**Kinesin-1 heavy chain (KIF5B), Homo sapiens (entries 1 to 247 of 1238)**

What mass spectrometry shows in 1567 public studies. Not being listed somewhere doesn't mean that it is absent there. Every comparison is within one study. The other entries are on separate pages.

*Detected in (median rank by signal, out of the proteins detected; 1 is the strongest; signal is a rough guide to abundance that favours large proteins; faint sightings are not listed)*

endothelial cells — #55 of 4300 (1 study)
SNU-C5 cells (Homo sapiens with Escherichia coli) — #86 of 9100 (1 study)
luminal progenitor cells — #69 of 5800 (1 study)
LM2 cells — #78 of 7400 (1 study)
SNU-C5 cells — #86 of 8000 (1 study)
HLE-B3 cells — #67 of 4600 (1 study)
urothelial tumoroids — #65 of 3800 (1 study)
mammary epithelial and breast cancer cell lines — #69 of 4300 (1 study)
iPSC-derived neuronal cells — #100 of 7600 (1 study)
NCI-H929 cells — #110 of 8500 (1 study)
GSC456 glioblastoma stem cells — #100 of 7000 (1 study)
iPSC-derived neural cells — #120 of 8300 (1 study)
OCI-Ly1 cells — #110 of 7900 (1 study)
NALM-6 cells — #120 of 8100 (1 study)
ovarian clear cell carcinoma cells — #100 of 6100 (1 study)
urothelial tumor cells — #80 of 3700 (1 study)
embryoid bodies — #110 of 7200 (1 study)
MRC-5 cells (Homo sapiens with Simian adenovirus Y25 with Severe acute respiratory syndrome coronavirus 2) — #100 of 5900 (1 study)
A549-hACE2 cells (Homo sapiens with Severe acute respiratory syndrome coronavirus 2) — #110 of 6700 (1 study)
A549-hACE2 cells — #120 of 6700 (1 study)
K029A cells — #130 of 6600 (1 study)
iPSC-derived astrocytes (Homo sapiens with JC polyomavirus) — #140 of 7600 (1 study)
osteoblasts — #140 of 7100 (1 study)
bone marrow stromal stem cells — #100 of 3700 (1 study)
stem cell-derived cardiomyocyte aggregates — #110 of 4000 (1 study)
NCI-H1568 cells — #150 of 7200 (1 study)
KBM-7 cells — #160 of 7500 (1 study)
AC16 cells (Homo sapiens with Severe acute respiratory syndrome coronavirus 2) — #120 of 4400 (1 study)
TIG-3 cells — #150 of 6700 (1 study)
RERF-LC-KJ cells — #110 of 3300 (1 study)
KM12L4a cells — #140 of 5600 (1 study)
JJN-3 cells — #180 of 8400 (1 study)
TEX cells — #160 of 6800 (1 study)
HFFF2 cells — #160 of 6700 (1 study)
testis — #130 of 3900 (2 studies, 74 to 180)
fibroblasts (Homo sapiens with Murine respirovirus) — #180 of 7300 (1 study)
Patu-T cells — #110 of 2800 (1 study)
HFFF2 cells (Homo sapiens with Human betaherpesvirus 5) — #180 of 6800 (1 study)
HCCLM3 cells — #160 of 5800 (1 study)
A549 cells (Homo sapiens with Simian adenovirus Y25 with Severe acute respiratory syndrome coronavirus 2) — #170 of 6400 (1 study)
kidney tubular epithelial cells — #210 of 9200 (1 study)
HaCaT cells (Homo sapiens with Human alphaherpesvirus 1) — #160 of 5800 (1 study)
SW1990 cells — #180 of 7000 (1 study)
MEL202 R625G-DEG cells — #190 of 7900 (1 study)
GP2d cells — #180 of 6200 (1 study)
Ewing sarcoma xenograft tumors (Homo sapiens with Mus musculus) — #170 of 5600 (1 study)
MDA-MB-231-LM2 cells — #170 of 5600 (1 study)
giant cell tumor of bone cells — #190 of 7000 (1 study)
HK-2 cells (Homo sapiens with Severe acute respiratory syndrome coronavirus 2) — #150 of 4300 (1 study)
internal thoracic artery endothelial cells — #130 of 3000 (1 study)
NCM460 cells — #85 of 1300 (1 study)
SK-N-SH cells (Homo sapiens with Severe acute respiratory syndrome coronavirus 2) — #160 of 4600 (1 study)
retinal pigment epithelium — #200 of 7100 (1 study)
HFFF-TERT fibroblasts — #200 of 6900 (2 studies, 180 to 220)
MCF7 and T47D cells — #200 of 7400 (1 study)
pleura — #180 of 5500 (1 study)
HFFF-TERT fibroblasts (Homo sapiens with Vaccinia virus) — #200 of 6900 (2 studies, 180 to 220)
UPMM2 cells — #140 of 3000 (1 study)
hTERT RPE-1 cells — #220 of 7100 (3 studies, 120 to 500)
mesangial cells — #220 of 6800 (1 study)
differentiated neural progenitor cells — #200 of 5900 (1 study)
KMS-34 cells — #180 of 4700 (1 study)
BJ-5ta cells — #210 of 6400 (1 study)
bone marrow mesenchymal stem cells — #170 of 4000 (3 studies, 95 to 980)
C-28/I2 cells — #170 of 3800 (1 study)
COR-L24 cells — #250 of 8500 (1 study)
cervical squamous cell carcinoma cells — #220 of 6300 (1 study)
TT cells — #250 of 8100 (1 study)
1BR3-hTERT cells — #240 of 7400 (1 study)
Hs 578T cells — #210 of 5600 (2 studies, 140 to 280)
SKOV3-IP1 cells — #230 of 6300 (1 study)
osteosarcoma cells — #240 of 7100 (1 study)
MAST109 cells — #270 of 8700 (1 study)
UPMM3 cells — #170 of 3200 (1 study)
LGG275 astrocytoma cells — #220 of 5300 (1 study)
urothelial cells — #260 of 7500 (1 study)
HFFF-TERT fibroblasts (Homo sapiens with Human betaherpesvirus 5) — #260 of 7000 (2 studies, 190 to 320)
stem cell-derived cerebral organoids — #230 of 5600 (1 study)
A549 cells (Homo sapiens with Human adenovirus C serotype 5) — #230 of 5600 (1 study)
urothelial cells (Homo sapiens with BK polyomavirus) — #270 of 7500 (1 study)
Mast97 cells — #300 of 8700 (1 study)
bronchial epithelial cells (Homo sapiens with Severe acute respiratory syndrome coronavirus 2) — #240 of 5400 (1 study)
bronchial epithelial cells (Homo sapiens with Severe acute respiratory syndrome-related coronavirus) — #240 of 5400 (1 study)
MD55A3 cells — #280 of 7700 (1 study)
ERα-CALUX cells — #230 of 4700 (1 study)
THP-1 macrophages (Homo sapiens with Vaccinia virus) — #280 of 7200 (1 study)
HCA2 fibroblasts — #150 of 2000 (1 study)
RC-K8 cells — #300 of 7800 (1 study)
SUIT-2.028 cells — #140 of 1700 (1 study)
synovial membrane — #280 of 7000 (1 study)
dental pulp stem cells — #230 of 4400 (1 study)
fibroblasts (Homo sapiens with human cytomegalovirus) — #280 of 6600 (1 study)
RKO cells — #260 of 5600 (8 studies, middle half 220 to 290)
cancer cell lines — #290 of 6900 (2 studies, 270 to 300)
decidua — #150 of 1900 (1 study)
WM239A cells — #300 of 7200 (1 study)
KCNR cells — #340 of 8700 (1 study)
tumor — #290 of 6200 (1 study)
LS180 cells — #380 of 11000 (1 study)
iPSC-derived retinal pigment epithelium — #320 of 7600 (1 study)
hepatic stellate cells — #300 of 6400 (1 study)
pancreatic neuroendocrine neoplasm — #310 of 7000 (1 study)
lentoid bodies — #350 of 8700 (1 study)
NCI-H838 cells — #210 of 3100 (1 study)
iPSC-derived midbrain progenitor cells — #310 of 6700 (1 study)
A673 cells — #290 of 5900 (2 studies, 240 to 350)
1321N1 cells — #390 of 11000 (1 study)
dermal microvascular endothelial cells — #310 of 6700 (2 studies, 100 to 520)
midbrain organoids — #250 of 4400 (2 studies, 200 to 300)
valve interstitial cells — #330 of 7600 (1 study)
A1847 cells — #250 of 4400 (1 study)
OKF6/TERT1 cells — #250 of 4100 (1 study)
meibomian gland carcinoma cells — #240 of 3800 (1 study)
mesenchymal stem cells — #270 of 4800 (4 studies, 95 to 650)
Tig120 fibroblasts — #230 of 3500 (1 study)
C3A cells — #230 of 3400 (1 study)
HFF-1 cells (Homo sapiens with Human betaherpesvirus 5) — #280 of 5100 (1 study)
myoblasts (Homo sapiens with Zika virus) — #230 of 3300 (1 study)
LS1034 cells — #350 of 7900 (1 study)
HBEC3-KT cells — #270 of 4600 (1 study)
liver sinusoidal endothelial cells — #330 of 6800 (1 study)
skeletal muscle myotubes — #230 of 3400 (2 studies, 120 to 350)
MRC-5 cells — #240 of 3500 (3 studies, 100 to 470)
placenta barrier model — #340 of 7000 (1 study)
breast cell lines — #200 of 2300 (1 study)
SW480 and SW620 cells — #240 of 3700 (1 study)
RPTEC/TERT1 cells — #260 of 4000 (1 study)
pancreatic duct-like organoids — #300 of 5200 (2 studies, 170 to 420)
coronary artery smooth muscle cells — #250 of 3600 (2 studies, 240 to 250)
organotypic epidermis — #340 of 6700 (1 study)
bronchial epithelial cells — #250 of 3600 (2 studies)
iPSC-derived myoblasts — #320 of 5700 (1 study)
SQ20B cells — #240 of 3200 (1 study)
RD cells (Homo sapiens with Enterovirus A71) — #220 of 2600 (1 study)
mitral valve — #230 of 3000 (1 study)
skin-derived mast cells — #270 of 4100 (1 study)
BJ fibroblasts — #220 of 2500 (1 study)
podocytes — #220 of 2700 (2 studies, 220 to 230)
HPNE cells — #300 of 4900 (1 study)
MCF7-TR cells — #160 of 1300 (1 study)
Caco-2 cells (Homo sapiens with Severe acute respiratory syndrome coronavirus 2) — #310 of 5100 (4 studies, 100 to 620)
NB1 cells — #400 of 8300 (2 studies, 160 to 630)
myoblasts — #230 of 2700 (2 studies, 210 to 240)
SK-N-BE(2) cells (Homo sapiens with Human alphaherpesvirus 3) — #330 of 5600 (1 study)
293T cells (Homo sapiens with Severe acute respiratory syndrome coronavirus 2) — #380 of 7600 (1 study)
dermal lymphatic endothelial cells — #300 of 4600 (1 study)
BT-549 cells — #340 of 5900 (4 studies, 180 to 1000)
cancer-associated fibroblasts — #360 of 6700 (2 studies, 200 to 530)
HCT116 cells — #330 of 5400 (31 studies, middle half 280 to 570)
Expi293F cells — #260 of 3400 (1 study)
SGBS preadipocytes — #230 of 2600 (1 study)
BxPC-3 cells — #270 of 3300 (3 studies, 260 to 390)
Huh7 cells (Homo sapiens with MERS coronavirus) — #380 of 6900 (1 study)
A549 cells (Homo sapiens with Influenza B virus) — #340 of 5300 (1 study)
LNCaP-abl cells — #200 of 1900 (1 study)
CHP-212 cells — #200 of 1900 (1 study)
HUVEC-CS cells — #360 of 5900 (1 study)
HFE145 cells — #230 of 2400 (1 study)
naive pluripotent stem cells — #310 of 4300 (1 study)
pluripotent stem cell-derived neurons — #310 of 4100 (1 study)
low-grade serous ovarian carcinoma cell lines — #360 of 5500 (1 study)
MOLT-4 cells — #370 of 5600 (2 studies, 200 to 530)
A-498 cells — #360 of 5300 (2 studies, 240 to 490)
MDA-MB-231 cells — #320 of 4100 (40 studies, middle half 200 to 610)
SH-SY5Y cells — #420 of 7100 (16 studies, middle half 240 to 640)
neuroepithelial stem cells — #290 of 3200 (1 study)
SK-OV-3 cells — #330 of 4400 (4 studies, 210 to 460)
OECM-1 cells — #420 of 6700 (1 study)
iPSC-derived cardiac cells — #420 of 6800 (1 study)
renal proximal tubular epithelial cells — #450 of 7500 (1 study)
cholangiocytes — #440 of 7500 (1 study)
cortical organoids — #360 of 4800 (5 studies, 120 to 620)
skin fibroblasts — #330 of 4100 (9 studies, middle half 280 to 360)
GAMG cells — #430 of 7000 (2 studies, 350 to 520)
N/TERT keratinocytes — #360 of 4700 (1 study)
Huh7 cells (Homo sapiens with SARS coronavirus) — #420 of 6500 (1 study)
bladder cancer cell lines — #360 of 4900 (1 study)
pericytes (Homo sapiens with Severe acute respiratory syndrome coronavirus 2) — #430 of 6500 (1 study)
SaOS-2 cells — #390 of 5400 (2 studies, 300 to 480)
renal proximal tubular epithelial cells (Homo sapiens with BK polyomavirus) — #460 of 7500 (1 study)
92-1 cells — #290 of 2900 (1 study)
pericytes (Homo sapiens with Human immunodeficiency virus 1 with Severe acute respiratory syndrome coronavirus 2) — #430 of 6500 (1 study)
LNCaP AI cells — #440 of 6700 (1 study)
adipocytes — #330 of 3700 (2 studies, 130 to 520)
UPMD2 cells — #300 of 3200 (1 study)
AsPC-1 cells — #340 of 4000 (3 studies, 170 to 410)
SCaBER cells — #400 of 5400 (1 study)
enteroids — #430 of 6300 (1 study)
bone marrow stromal cells — #290 of 2800 (2 studies, 190 to 390)
trophectoderm stem cells — #300 of 3000 (1 study)
LS174T cells — #380 of 4700 (2 studies, 360 to 400)
right atrium — #400 of 5200 (2 studies, 200 to 590)
HPAC cells — #360 of 4300 (2 studies, 280 to 430)
ABC-1 cells — #320 of 3300 (1 study)
JSQ-3 cells — #320 of 3300 (1 study)
A549 cells — #440 of 6200 (31 studies, middle half 290 to 740)
Huh7 cells (Homo sapiens with Severe acute respiratory syndrome coronavirus 2) — #430 of 5900 (2 studies, 330 to 520)
A549 cells (Homo sapiens with Severe acute respiratory syndrome coronavirus 2) — #360 of 4100 (4 studies, 120 to 950)
cultured cancer cells — #510 of 8300 (1 study)
DLD-1 cells — #360 of 4200 (8 studies, middle half 340 to 690)
honeycomb cyst airway — #330 of 3500 (1 study)
Ewing sarcoma cells — #480 of 7300 (1 study)
MDA-MB-468 cells — #420 of 5600 (5 studies, 250 to 700)
neural stem cell spheroids — #290 of 2600 (1 study)
D283 Med cells — #550 of 9600 (1 study)
astrocytes (Homo sapiens with Severe acute respiratory syndrome coronavirus 2) — #430 of 5600 (1 study)
HEK293T cells (Homo sapiens with Human immunodeficiency virus 2) — #160 of 820 (1 study)
HEK293T cells (Homo sapiens with Human immunodeficiency virus 1) — #160 of 800 (1 study)
intestinal epithelial cell monolayers — #430 of 5500 (1 study)
cultured breast cell line — #480 of 6900 (1 study)
DKFZ-BT40 cells — #440 of 5600 (1 study)
WaGa cells (Homo sapiens with Merkel cell polyomavirus) — #380 of 4200 (1 study)
pancreatic stellate cells — #300 of 2600 (2 studies, 220 to 380)
metastatic tumor — #270 of 2100 (1 study)
WM-266-4 cells — #290 of 2500 (1 study)
VL-17A cells — #460 of 6100 (1 study)
A375 cells — #440 of 5600 (16 studies, middle half 350 to 610)
PNT1A cells — #430 of 5300 (1 study)
choroid plexus organoids — #470 of 6300 (1 study)
U-87 MG cells — #430 of 5200 (4 studies, 210 to 1000)
Ishikawa cells — #440 of 5400 (2 studies, 230 to 650)
iPSC-derived cortical neurons — #440 of 5500 (2 studies, 190 to 700)
medulloblastoma tumor — #550 of 8300 (1 study)
SUIT-2 cells — #300 of 2500 (1 study)
myospheres — #300 of 2500 (1 study)
A549 cells (Homo sapiens with Influenza A virus) — #510 of 7100 (4 studies, 330 to 940)
gingival fibroblasts (Homo sapiens with Human alphaherpesvirus 1) — #440 of 5200 (1 study)
U2OS cells — #430 of 5000 (19 studies, middle half 280 to 860)
Flp-In T-REx 293 cells — #550 of 8300 (1 study)
liver spheroids — #470 of 5900 (1 study)
kidney tubulointerstitium — #500 of 6800 (1 study)
BT-474 cells — #470 of 5800 (4 studies, 200 to 690)
Capan-2 cells — #370 of 3700 (2 studies, 330 to 420)
NCI-H660 cells — #600 of 9500 (1 study)
colon submucosa/wall — #340 of 3000 (1 study)
SET-2 cells — #480 of 5900 (1 study)
HFFF-TERT fibroblasts (Homo sapiens with human cytomegalovirus) — #470 of 5800 (1 study)
UM-UC-3 cells — #400 of 4100 (2 studies, 290 to 500)
gastric cancer cell lines — #540 of 7500 (1 study)
A549-ACE2 cells (Homo sapiens with Severe acute respiratory syndrome coronavirus 2) — #470 of 5700 (3 studies, 170 to 1000)
keratinocytes — #400 of 4100 (6 studies, 250 to 900)
293T cells — #460 of 5400 (2 studies, 390 to 520)
KARPAS-45 cells — #360 of 3400 (1 study)
U251 cells — #460 of 5400 (3 studies, 360 to 1000)
tumor pericytes — #470 of 5600 (1 study)
A549-ACE2 cells — #470 of 5700 (3 studies, 190 to 950)
iPSC-derived cardioids — #430 of 4600 (1 study)